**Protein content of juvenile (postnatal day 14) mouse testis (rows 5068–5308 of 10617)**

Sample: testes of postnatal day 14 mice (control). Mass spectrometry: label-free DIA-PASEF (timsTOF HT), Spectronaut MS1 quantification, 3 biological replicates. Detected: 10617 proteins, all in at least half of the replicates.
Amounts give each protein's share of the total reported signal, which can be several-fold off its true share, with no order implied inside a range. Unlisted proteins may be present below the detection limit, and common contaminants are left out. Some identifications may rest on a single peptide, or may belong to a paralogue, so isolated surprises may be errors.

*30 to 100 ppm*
  Acbd5 Acyl-CoA-binding domain-containing protein 5 [A0A2I3BRB9]
  Adat1 tRNA-specific adenosine deaminase 1 [Q9JHI2]
  Aff4 AF4/FMR2 family member 4 [Q9ESC8]
  Ak4 Adenylate kinase 4, mitochondrial [Q9WUR9]
  Ak6 Adenylate kinase isoenzyme 6 [Q8VCP8]
  Alcam CD166 antigen [Q61490]
  Ambra1 Activating molecule in BECN1-regulated autophagy protein 1 [A2AH22]
  Ammecr1l AMMECR1-like protein [Q8JZZ6]
  Anapc10 Anaphase-promoting complex subunit 10 [Q8K2H6]
  Anln Anillin [Q8K298]
  Aplf Aprataxin and PNK-like factor [Q9D842]
  Arb2a Cotranscriptional regulator ARB2A [Q3TNH5]
  Arhgap12 Rho GTPase-activating protein 12 [Q8C0D4]
  Arhgef17 Rho guanine nucleotide exchange factor 17 [Q80U35]
  Arid4b AT-rich interactive domain-containing protein 4B [A2CG63]
  Arpc1a Actin-related protein 2/3 complex subunit 1A [Q9R0Q6]
  Atpaf1 ATP synthase mitochondrial F1 complex assembly factor 1 [Q811I0]
  Bloc1s4 Biogenesis of lysosome-related organelles complex 1 subunit 4 [Q8VED2]
  Bltp2 Bridge-like lipid transfer protein family member 2 [Q5SYL3]
  Carnmt1 Carnosine N-methyltransferase [Q80UY1]
  Cc2d1a Coiled-coil and C2 domain-containing protein 1A [Q8K1A6]
  Ccdc117 Coiled-coil domain-containing protein 117 [Q6PB51]
  Ccnk Cyclin-K [O88874]
  Cep78 Centrosomal protein of 78 kDa [Q6IRU7]
  Chd8 Chromodomain-helicase-DNA-binding protein 8 [Q09XV5]
  Cisd3 CDGSH iron sulfur domain 3 [B2RWE3]
  Cpap Centrosomal P4.1-associated protein [Q569L8]
  Cpne3 Copine-3 [Q8BT60]
  Cramp1 Protein cramped-like [Q6PG95]
  Crbn Protein cereblon [Q8C7D2]
  Crp C-reactive protein [P14847]
  Csrp2 Cysteine and glycine-rich protein 2 [P97314]
  Ctdspl2 CTD small phosphatase-like protein 2 [Q8BG15]
  Cttnbp2nl CTTNBP2 N-terminal-like protein [Q99LJ0]
  Cuta Protein CutA [Q9CQ89]
  Cyb5r1 NADH-cytochrome b5 reductase 1 [Q9DB73]
  Cyp20a1 Cytochrome P450 20A1 [Q8BKE6]
  Dab1 Disabled homolog 1 [F6VRL0]
  Dcaf13 DDB1- and CUL4-associated factor 13 [Q6PAC3]
  Ddx24 ATP-dependent RNA helicase DDX24 [Q9ESV0]
  Dennd6a Protein DENND6A [Q8BH65]
  Depdc5 GATOR1 complex protein DEPDC5 [P61460]
  Dgke Diacylglycerol kinase epsilon [Q9R1C6]
  Dip2a Disco-interacting protein 2 homolog A [D3Z7D3]
  Dnajb9 DnaJ homolog subfamily B member 9 [Q9QYI6]
  Dnajc5 DnaJ homolog subfamily C member 5 [P60904]
  Eeig1 Early estrogen-induced gene 1 protein [Q78T81]
  Efemp2 EGF-containing fibulin-like extracellular matrix protein 2 [Q9WVJ9]
  Efl1 Elongation factor-like GTPase 1 [Q8C0D5]
  Efnb1 Ephrin-B1 [P52795]
  Ehbp1 EH domain-binding protein 1 [Q69ZW3]
  Elmo2 Engulfment and cell motility protein 2 [Q8BHL5]
  Emc1 ER membrane protein complex subunit 1 [Q8C7X2]
  Endog Endonuclease G, mitochondrial [O08600]
  Eng Endoglin [Q63961]
  Entpd6 Ectonucleoside triphosphate diphosphohydrolase 6 [Q3U0P5]
  Fam221a Protein FAM221A [Q8C790]
  Fbln1 Fibulin-1 [Q08879]
  Flad1 FAD synthase [Q8R123]
  Flot1 Flotillin-1 [O08917]
  Fstl1 Follistatin-related protein 1 [Q62356]
  Ftsj3 pre-rRNA 2'-O-ribose RNA methyltransferase FTSJ3 [Q9DBE9]
  Fyttd1 UAP56-interacting factor [Q91Z49]
  Galnt1 Polypeptide N-acetylgalactosaminyltransferase 1 [O08912]
  Gapdhs Glyceraldehyde-3-phosphate dehydrogenase, testis-specific [Q64467]
  Gemin4 Gem (Nuclear organelle) associated protein 4 [Q6P6L6]
  Gfer FAD-linked sulfhydryl oxidase ALR [P56213]
  Golt1b Vesicle transport protein GOT1B [Q9CR60]
  Gprasp2 G-protein coupled receptor-associated sorting protein 2 [Q8BUY8]
  Gsdmd Gasdermin-D [Q9D8T2]
  Gsk3b Glycogen synthase kinase-3 beta [Q9WV60]
  Gtf2a1 Transcription initiation factor IIA subunit 1 [Q99PM3]
  Gtf2ird2 General transcription factor II-I repeat domain-containing protein 2 [Q99NI3]
  Haus2 HAUS augmin-like complex subunit 2 [Q9CQS9]
  Haus6 HAUS augmin-like complex, subunit 6 [Q6NV99]
  Hexim1 Protein HEXIM1 [Q8R409]
  Hgsnat Heparan-alpha-glucosaminide N-acetyltransferase [Q3UDW8]
  Hikeshi Protein Hikeshi [Q9DD02]
  Igbp1b Immunoglobulin-binding protein 1b [A0A0B4J1F7]
  Inpp5k Inositol polyphosphate 5-phosphatase K [Q8C5L6]
  Irs2 Insulin receptor substrate 2 [P81122]
  Itgb1bp1 Integrin beta-1-binding protein 1 [O35671]
  Jagn1 Protein jagunal homolog 1 [Q5XKN4]
  Kcmf1 E3 ubiquitin-protein ligase KCMF1 [Q80UY2]
  Kctd19 BTB/POZ domain-containing protein KCTD19 [Q562E2]
  Keap1 Kelch-like ECH-associated protein 1 [Q9Z2X8]
  Kif20a Kinesin-like protein KIF20A [P97329]
  Lsp1 Lymphocyte-specific protein 1 [P19973]
  Ltn1 E3 ubiquitin-protein ligase listerin [Q6A009]
  Macroh2a2 Core histone macro-H2A.2 [Q8CCK0]
  Map3k2 Mitogen-activated protein kinase kinase kinase 2 [G5E8L8]
  Mepce 7SK snRNA methylphosphate capping enzyme [Q8K3A9]
  Mettl26 Methyltransferase-like 26 [Q9DCS2]
  Mgat5 Alpha-1,6-mannosylglycoprotein 6-beta-N-acetylglucosaminyltransferase A [Q8R4G6]
  Mlycd Malonyl-CoA decarboxylase, mitochondrial [Q99J39]
  Mmadhc Cobalamin trafficking protein CblD [Q99LS1]
  Mpdu1 Mannose-P-dolichol utilization defect 1 protein [Q9R0Q9]
  Mrpl1 Large ribosomal subunit protein uL1m [Q99N96]
  Mrps18b Small ribosomal subunit protein mS40 [Q99N84]
  Mrps24 Small ribosomal subunit protein uS3m [Q9CQV5]
  Msantd2 Myb/SANT-like DNA-binding domain-containing protein 2 [Q6NZR2]
  Mt3 Metallothionein-3 [P28184]
  Mtmr12 Myotubularin-related protein 12 [Q80TA6]
  Nepro Nucleolus and neural progenitor protein [Q8R2U2]
  Nfatc4 Nuclear factor of activated T-cells, cytoplasmic 4 [Q8K120]
  Nfib Nuclear factor 1 B-type [P97863]
  Nfxl1 Nuclear transcription factor, X-box-binding-like 1 [E9Q8I7]
  Nmnat3 Nicotinamide/nicotinic acid mononucleotide adenylyltransferase 3 [Q99JR6]
  Nmrk1 Nicotinamide riboside kinase 1 [Q91W63]
  Nras GTPase NRas [P08556]
  Nrp2 Neuropilin-2 [O35375]
  Nsmce2 E3 SUMO-protein ligase NSE2 [Q91VT1]
  Oxsm 3-oxoacyl-[acyl-carrier-protein] synthase, mitochondrial [Q9D404]
  P01648 Ig kappa chain V-V region HP 91A3
  P10404 MLV-related proviral Env polyprotein
  Pde4dip Myomegalin [Q80YT7]
  Pfdn5 Prefoldin subunit 5 [Q9WU28]
  Phlpp1 PH domain leucine-rich repeat-containing protein phosphatase 1 [Q8CHE4]
  Pik3ca Phosphatidylinositol 4,5-bisphosphate 3-kinase catalytic subunit alpha isoform [P42337]
  Pml Protein PML [Q60953]
  Polr1h DNA-directed RNA polymerase I subunit RPA12 [Q791N7]
  Ppp2r2d Serine/threonine-protein phosphatase 2A 55 kDa regulatory subunit B delta isoform [Q925E7]
  Psmb10 Proteasome subunit beta type-10 [O35955]
  Pstk L-seryl-tRNA(Sec) kinase [Q8BP74]
  Ptrhd1 Putative peptidyl-tRNA hydrolase PTRHD1 [D3Z4S3]
  Pum3 Pumilio homolog 3 [Q8BKS9]
  Q8BGC1 UPF0489 protein C5orf22 homolog
  Q9CRC3 UPF0235 protein C15orf40 homolog
  Ralbp1 RalA-binding protein 1 [Q62172]
  Rap2c Ras-related protein Rap-2c [Q8BU31]
  Rasl12 Ras-like protein family member 12 [Q08AT1]
  Rbfox2 RNA binding protein fox-1 homolog 2 [Q8BP71]
  Rbks Ribokinase [Q8R1Q9]
  Rbm10 RNA-binding protein 10 [Q99KG3]
  Rdh11 Retinol dehydrogenase 11 [Q9QYF1]
  Rhpn2 Rhophilin-2 [Q8BWR8]
  Robo2 Roundabout homolog 2 [Q7TPD3]
  Rpp25l Ribonuclease P protein subunit p25-like protein [Q99JH1]
  Rras Ras-related protein R-Ras [P10833]
  Rrs1 Ribosome biogenesis regulatory protein homolog [Q9CYH6]
  Sap30bp SAP30-binding protein [Q02614]
  Sec14l1 SEC14-like protein 1 [A8Y5H7]
  Serpina5 Plasma serine protease inhibitor [P70458]
  Sestd1 SEC14 domain and spectrin repeat-containing protein 1 [Q80UK0]
  Sfswap Splicing factor, suppressor of white-apricot homolog [Q3USH5]
  Sfxn1 Sideroflexin-1 [Q99JR1]
  Slc44a1 Choline transporter-like protein 1 [Q6X893]
  Smpdl3b Acid sphingomyelinase-like phosphodiesterase 3b [P58242]
  Spag1 Sperm-associated antigen 1 [Q80ZX8]
  Srf Serum response factor [Q9JM73]
  Srgap3 SLIT-ROBO Rho GTPase-activating protein 3 [Q812A2]
  St8sia2 Alpha-2,8-sialyltransferase 8B [O35696]
  Stt3b Dolichyl-diphosphooligosaccharide--protein glycosyltransferase subunit STT3B [Q3TDQ1]
  Sumf1 Formylglycine-generating enzyme [Q8R0F3]
  Talpid3 Protein TALPID3 [E9PV87]
  Tbc1d24 TBC1 domain family member 24 [Q3UUG6]
  Thap12 52 kDa repressor of the inhibitor of the protein kinase [Q9CUX1]
  Thg1l Probable tRNA(His) guanylyltransferase [Q9CY52]
  Tle2 Transducin-like enhancer protein 2 [Q9WVB2]
  Tm9sf3 Transmembrane 9 superfamily member 3 [Q9ET30]
  Tmed3 Transmembrane emp24 domain-containing protein 3 [Q78IS1]
  Tmem41a Transmembrane protein 41A [Q9D8U2]
  Tor2a Torsin-2A [Q8R1J9]
  Trim25 E3 ubiquitin/ISG15 ligase TRIM25 [Q61510]
  Triqk Triple QxxK/R motif-containing protein [B2B9E1]
  Tut4 Terminal uridylyltransferase 4 [B2RX14]
  Tyw3 tRNA wybutosine-synthesizing protein 3 homolog [Q8BSA9]
  Unk RING finger protein unkempt homolog [Q8BL48]
  Uros Uroporphyrinogen-III synthase [P51163]
  Usp22 Ubiquitin carboxyl-terminal hydrolase 22 [Q5DU02]
  Usp38 Ubiquitin carboxyl-terminal hydrolase 38 [Q8BW70]
  Uvssa UV-stimulated scaffold protein A [Q9D479]
  Vps37b Vacuolar protein sorting-associated protein 37B [Q8R0J7]
  Wdr45b WD repeat domain phosphoinositide-interacting protein 3 [Q9CR39]
  Yap1 Transcriptional coactivator YAP1 [P46938]
  Yipf3 Protein YIPF3 [Q3UDR8]
  Zhx2 Zinc fingers and homeoboxes protein 2 [Q8C0C0]
  Znf318 Zinc finger protein 318 [Q99PP2]
  Znf330 Zinc finger protein 330 [Q922H9]
  Znf512 Zinc finger protein 512 [Q69Z99]
  Znf830 Zinc finger protein 830 [Q8R1N0]

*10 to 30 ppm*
  Abcb7 Iron-sulfur clusters transporter ABCB7, mitochondrial [Q61102]
  Arhgef12 Rho guanine nucleotide exchange factor 12 [Q8R4H2]
  Bpnt2 Golgi-resident adenosine 3',5'-bisphosphate 3'-phosphatase [Q80V26]
  Cars2 Probable cysteine--tRNA ligase, mitochondrial [Q8BYM8]
  Cbr4 3-oxoacyl-[acyl-carrier-protein] reductase [Q91VT4]
  Cd248 Endosialin [Q91V98]
  Cks2 Cyclin-dependent kinases regulatory subunit 2 [P56390]
  Cnnm3 Metal transporter CNNM3 [Q32NY4]
  Dctn3 Dynactin subunit 3 [Q9Z0Y1]
  Dcun1d2 DCN1-like protein 2 [Q8BZJ7]
  Dhcr7 7-dehydrocholesterol reductase [O88455]
  Dock6 Dedicator of cytokinesis protein 6 [A0A1L1SQR4]
  Ehmt2 Histone-lysine N-methyltransferase EHMT2 [A2CG76]
  Fam76a Protein FAM76A [Q922G2]
  Fhip2a FHF complex subunit HOOK interacting protein 2A [Q8CDM8]
  Gm1141 Gene model 1141, (NCBI) [B9EJU1]
  Gpt Alanine aminotransferase 1 [Q8QZR5]
  Kct2 Keratinocyte-associated transmembrane protein 2 [Q8K201]
  Kifbp KIF-binding protein [Q6ZPU9]
  Krt18 Keratin, type I cytoskeletal 18 [P05784]
  Lyst Lysosomal-trafficking regulator [G5E8Q0]
  Map2k7 Dual specificity mitogen-activated protein kinase kinase 7 [Q8CE90]
  Map4k5 Mitogen-activated protein kinase kinase kinase kinase 5 [Q8BPM2]
  Med20 Mediator of RNA polymerase II transcription subunit 20 [Q9R0X0]
  Men1 Menin [O88559]
  Mettl27 Methyltransferase-like 27 [Q8BGM4]
  Mis18bp1 Mis18-binding protein 1 [Q80WQ8]
  Mrtfa Myocardin-related transcription factor A [Q8K4J6]
  Neu1 Sialidase-1 [O35657]
  Nubpl Iron-sulfur cluster transfer protein NUBPL [Q9CWD8]
  Phf10 PHD finger protein 10 [Q9D8M7]
  Pigg GPI ethanolamine phosphate transferase 2 [D3Z3Y1]
  Pot1 Protection of telomeres protein 1 [Q91WC1]
  Q3TTL0 Uncharacterized protein C3orf38 homolog
  Rab3ip Rab-3A-interacting protein [A0A1W2P7K6]
  Ralgps2 Ras-specific guanine nucleotide-releasing factor RalGPS2 [Q9ERD6]
  Reps1 RalBP1-associated Eps domain-containing protein 1 [O54916]
  Rmnd5a E3 ubiquitin-protein ligase RMND5A [Q80YQ8]
  Scaf11 SR-related CTD-associated factor 11 [E9PZM7]
  Scarb2 Lysosome membrane protein 2 [O35114]
  Sec63 Translocation protein SEC63 homolog [Q8VHE0]
  Smim8 Small integral membrane protein 8 [Q9CQQ0]
  Snf8 Vacuolar-sorting protein SNF8 [Q9CZ28]
  Srpra Signal recognition particle receptor subunit alpha [Q9DBG7]
  Stfa1 Stefin-1 [P35175]
  Stxbp3 Syntaxin-binding protein 3 [Q60770]
  Supv3l1 ATP-dependent RNA helicase SUPV3L1, mitochondrial [Q80YD1]
  Taf7 Transcription initiation factor TFIID subunit 7 [Q9R1C0]
  Tango2 Transport and Golgi organization 2 homolog [P54797]
  Tdrd3 Tudor domain-containing protein 3 [Q91W18]
  Tent4b Terminal nucleotidyltransferase 4B [E9QJT6]
  Tgfbr2 TGF-beta receptor type-2 [Q62312]
  Tmem234 Transmembrane protein 234 [D6RDC0]
  Tmem9 Proton-transporting V-type ATPase complex assembly regulator TMEM9 [Q9CR23]
  Tnfaip8 Tumor necrosis factor alpha-induced protein 8 [Q921Z5]
  Trim2 Tripartite motif-containing protein 2 [Q9ESN6]
  Ttc19 Tetratricopeptide repeat protein 19, mitochondrial [Q8CC21]
  Ttyh2 Protein tweety homolog 2 [Q3TH73]
  Zfp532 Zinc finger protein 532 [S4R2I9]
  Zyg11b Protein zyg-11 homolog B [Q3UFS0]